# Homo sapiens RAD9A, Cell cycle checkpoint control protein RAD9A [Q99638]

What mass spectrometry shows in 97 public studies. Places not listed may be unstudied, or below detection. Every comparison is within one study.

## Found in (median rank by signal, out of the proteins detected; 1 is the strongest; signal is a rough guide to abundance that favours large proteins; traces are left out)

- 2-cell embryo [no. 1300 of 6100 (1 study)]
- germinal vesicle oocytes [no. 1300 of 6000 (1 study)]
- blastocyst [no. 1900 of 5800 (1 study)]
- mammary xenograft tumor (Homo sapiens with Mus musculus) [no. 3000 of 8100 (1 study)]
- HMy2.C1R cells [no. 3000 of 7700 (1 study)]
- SK-MEL-239 cells [no. 2700 of 4700 (1 study)]
- prostate cancer cells [no. 4000 of 9600 (1 study)]
- MDA-MB-415 cells [no. 2800 of 4000 (1 study)]
- CD8+ CAR-T cells [no. 3500 of 6400 (1 study)]
- HT-29 cells [no. 4000 of 7500 (1 study)]
- HEK293T cells [no. 4100 of 7600 (6 studies, 3100 to 6800)]
- HEK293 cells [no. 4100 of 7700 (4 studies, 2900 to 5100)]
- SH-SY5Y cells [no. 4100 of 7500 (2 studies, 2300 to 5900)]
- Huh7 cells [no. 4500 of 9000 (2 studies, 3400 to 5600)]
- patient-derived tumoroids [no. 3900 of 6600 (1 study)]
- A549 cells [no. 4300 of 7900 (3 studies, 3300 to 4700)]
- HMC3 cells [no. 4400 of 8200 (1 study)]
- NCI-H660 cells [no. 4800 of 9500 (1 study)]
- jejunal enterocytes [no. 3900 of 6200 (1 study)]
- MM.1S cells [no. 4400 of 7000 (3 studies, 3000 to 4800)]
- 22Rv1 cells [no. 4400 of 7000 (2 studies, 4300 to 4500)]
- TT cells [no. 4700 of 8100 (1 study)]
- head and neck squamous cell carcinoma tumor [no. 5000 of 9200 (1 study)]
- PANC-1 cells [no. 4800 of 8200 (2 studies, 4300 to 5200)]
- colorectal cancer organoids [no. 4200 of 6400 (1 study)]
- cultured cancer cells [no. 4800 of 8300 (1 study)]
- THP-1 cells [no. 4400 of 7100 (1 study)]
- HepG2 cells [no. 4500 of 7300 (1 study)]
- K562 cells [no. 4600 of 7600 (10 studies, middle half 4100 to 5300)]
- jejunal enteroids [no. 4400 of 6700 (1 study)]
- BT-474 cells [no. 4800 of 8000 (2 studies, 3600 to 6100)]
- Merkel cell carcinoma xenograft tumor (Homo sapiens with Mus musculus) [no. 5700 of 11000 (1 study)]
- U2OS cells [no. 5100 of 8700 (3 studies, 4600 to 6600)]
- cancer cell lines [no. 4800 of 7300 (1 study)]
- NCI-H1975 cells [no. 5000 of 7900 (1 study)]
- SW1463 cells [no. 5200 of 8600 (1 study)]
- LNCaP cells [no. 5000 of 7700 (2 studies, 4600 to 5400)]
- U937 cells [no. 4800 of 7300 (1 study)]
- VCaP cells [no. 4800 of 7100 (1 study)]
- SW620 cells [no. 4900 of 7200 (1 study)]
- MCF7 cells [no. 5100 of 8000 (2 studies, 4300 to 6000)]
- PSN1 cells [no. 5600 of 8900 (1 study)]
- mobilized peripheral blood CD34+ cells [no. 5600 of 8300 (1 study)]
- LPS141 cells [no. 5600 of 8200 (1 study)]
- PC-3 cells [no. 5900 of 9000 (1 study)]
- NALM-6 cells [no. 5600 of 8100 (1 study)]
- lymphoma cell lines [no. 6000 of 9100 (1 study)]
- A549 cells (Homo sapiens with Influenza A virus) [no. 6000 of 8600 (1 study)]
- HT-1080 cells [no. 6100 of 8900 (1 study)]
- T-REx-293 cells [no. 6100 of 8900 (1 study)]

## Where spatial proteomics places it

- cytosol (UniProt gives nucleus) [U2OS cells, HEK293 cells]
- nucleus [NCI-H1568 cells, NCI-H1975 cells, NCI-H2009 cells]
- nucleosol [HCC827 cells, MCF7 cells]

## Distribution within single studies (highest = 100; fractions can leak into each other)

- HCC1187 cells 100, SK-BR-3 cells 78, HCC70 cells 74, MCF7 cells 73, down to BT-549 cells 53

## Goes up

- adrenocortical tumour vs normal adrenal tissue [adrenal gland tissue from children]: 1.9-fold (n=32)
- hypoxia (1% O2, 1 week) vs normoxia (21% O2) [human HEK293 wild-type cells]: 2-fold (n=3)
- day 14 of neuronal induction vs undifferentiated iPSCs [human iPSC-derived cells carrying doxycycline-inducible NGN2, cultured feeder-free]: 1.7-fold (n=3)
- iPSC 201B7 vs parental dermal fibroblasts [human induced pluripotent stem cells 201B7 vs human dermal fibroblasts HDF1388 in culture]: 1.6-fold (n=3)
- passage 0 vs day 17 of differentiation [human induced pluripotent stem cells differentiated into keratinocytes in culture]: 1.7-fold (n=5)
- MVA infection with cytosine arabinoside (12 h) vs mock-infected (12 h) [PMA-differentiated human THP-1 macrophages]: 1.4-fold (n=2)
- heat-inactivated MVA (12 h) vs mock-infected (12 h) [PMA-differentiated human THP-1 macrophages]: 1.4-fold (n=2)
- temozolomide for 6 days vs untreated [human U251 glioblastoma cells under continuous temozolomide treatment]: 2.6-fold (n=5)
- temozolomide for 10 days vs untreated [human U251 glioblastoma cells under continuous temozolomide treatment]: 2.1-fold (n=5)

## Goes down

- gefitinib-resistant HCC827/GR vs parental HCC827 [human HCC827 lung adenocarcinoma cells]: 300-fold (n=3)
- MG132 vs DMSO in cysteine-free medium [human HEK293T cells]: 2.2-fold (n=4)
- MLN4924 vs DMSO in cysteine-free medium [human HEK293T cells]: 2.4-fold (n=4)
- Torin2 (24 h) vs DMSO [human HMC3 microglial cells]: 1.7-fold (n=3)
- serum starvation (0.01% FBS, 1 day) vs complete medium [proliferative early-passage human IMR90 lung fibroblasts]: 1.6-fold (n=3)
- retinoic acid in 10% FBS for 6 days vs undifferentiated [human SH-SY5Y neuroblastoma cells]: 1.6-fold (n=3)

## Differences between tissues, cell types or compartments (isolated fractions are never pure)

- nucleus vs cytosol, resting cells [Homo sapiens CD4+ T cells]: 3-fold lower (n=3)
- membrane/organelle fraction vs cytosol, resting cells [Homo sapiens CD4+ T cells]: 1.4-fold lower (n=3)

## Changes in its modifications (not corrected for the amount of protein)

- S328 phosphorylation (Q99638): hypoxia and glucose deprivation vs normoxia and glucose-replete [human 5637 bladder cancer cells]: 1.8-fold higher (n=3)
- S328 phosphorylation (Q99638): 10% serum (10 min) vs untreated [human ML-1 cells]: 12-fold lower (n=4)
- S328 phosphorylation (Q99638): cisplatin for 24 h vs untreated, V5-CT45 cells [human OVCAR5 ovarian cancer cells]: 2-fold lower (n=4)
- S328 phosphorylation (Q99638): vvDD-IL2 vaccinia virus infection vs mock [human PANC-1 pancreatic carcinoma cells]: 1.4-fold lower (n=4)
- S328 phosphorylation (Q99638): 4 days vs 0 min of differentiation [human pluripotent stem cells differentiating into cerebral organoids]: 1.7-fold higher (n=4)
- S328 phosphorylation (Q99638): MRTX1257 (72 h) vs DMSO [human SW837 colorectal cancer cells]: 1.6-fold higher (n=4)
- S336 and/or S341 phosphorylation (Q99638): SARS-CoV-2 infection (24 h) vs mock [human A549-ACE2 cells]: 3.6-fold lower (n=3)
- S368 phosphorylation (Q99638): 10 µM ALGERNON (72 h) vs untreated [human U251 glioblastoma cells]: 3.2-fold lower (n=4)
- S375 phosphorylation (Q99638): 500 nM HSND80 (4 h) vs DMSO [human MDA-MB-231 breast cancer cells]: 2.2-fold lower (n=4)
- S375 phosphorylation (Q99638): cisplatin for 24 h vs untreated, V5 control cells [human OVCAR5 ovarian cancer cells]: 2.2-fold higher (n=4)
- S380 phosphorylation (Q99638): DYRK1A(WT)-SFB overexpression vs parental [human RPE-1 retinal pigment epithelial cells]: 3.7-fold higher (n=4)
- S380 phosphorylation (Q99638): kinase-dead DYRK1A(K188R)-SFB vs wild-type DYRK1A-SFB overexpression [human RPE-1 retinal pigment epithelial cells]: 2.4-fold lower (n=4)
- S380 phosphorylation (Q99638): 10 µM ALGERNON (72 h) vs untreated [human U251 glioblastoma cells]: 2.9-fold lower (n=4)
- S387 phosphorylation (Q99638): monkeypox virus infection (24 h) vs mock [human foreskin fibroblast HFF-1 cells]: 1.8-fold higher (n=5)
- S387 phosphorylation (Q99638): doxycycline-induced KRAS G12D vs vehicle [human iPSC-derived alveolar epithelial type 2 cells carrying doxycycline-inducible KRAS G12D]: 1.4-fold lower (n=4)
- S387 phosphorylation (Q99638): 500 nM HSND80 (4 h) vs DMSO [human MDA-MB-231 breast cancer cells]: 2.2-fold higher (n=4)
- S387 phosphorylation (Q99638): okadaic acid vs untreated [human retinal pigment epithelial cells]: 1.3-fold lower (n=3)
- S387 phosphorylation (Q99638): DYRK1B-SFB overexpression (doxycycline, 36 h) vs DYRK1B control line [human RPE1 epithelial cells]: 2.3-fold lower (n=2)